== Janus kinase and microtubule interacting protein 2 (Jakmip2) in Rattus norvegicus ==

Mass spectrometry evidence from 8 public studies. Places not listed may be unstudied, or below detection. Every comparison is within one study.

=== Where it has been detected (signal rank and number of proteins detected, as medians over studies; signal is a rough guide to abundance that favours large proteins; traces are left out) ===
hippocampus; rank 2500 of 5000 (4 studies, 2100 to 4400)
medial prefrontal cortex; rank 2700 of 4500 (1 study)
neurointermediate lobe of pituitary; rank 3500 of 7400 (2 studies, 3100 to 3900)
frontal cortex; rank 4300 of 6700 (1 study)
INS-1E cells; rank 5700 of 10000 (1 study)

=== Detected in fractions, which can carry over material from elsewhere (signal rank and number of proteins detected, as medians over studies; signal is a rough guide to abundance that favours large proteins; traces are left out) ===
INS-1E cells, nucleus; rank 2700 of 9300 (1 study)

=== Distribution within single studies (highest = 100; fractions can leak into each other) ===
fractions of INS-1E cells: nucleus 100, membranes 42, whole 24

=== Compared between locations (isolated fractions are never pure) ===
nucleus vs total lysate [Rattus norvegicus INS-1E cells]: 4× higher (n=3)